== Rattus norvegicus Hsp90aa1-ps16, Heat shock protein 90 alpha family class A member 1, pseudogene 16 ==

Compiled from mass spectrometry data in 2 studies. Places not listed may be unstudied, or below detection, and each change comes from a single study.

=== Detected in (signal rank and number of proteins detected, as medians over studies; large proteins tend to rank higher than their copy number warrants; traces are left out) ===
R28 cells | #350 of 4200 (1 study)
kidney | #1500 of 5100 (1 study)
lung | #2600 of 5100 (1 study)

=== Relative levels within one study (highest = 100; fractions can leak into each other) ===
testis 100, kidney 48, lung 43

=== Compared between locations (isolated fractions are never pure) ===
testis vs kidney, in Rattus norvegicus: 2.2x higher (n=4)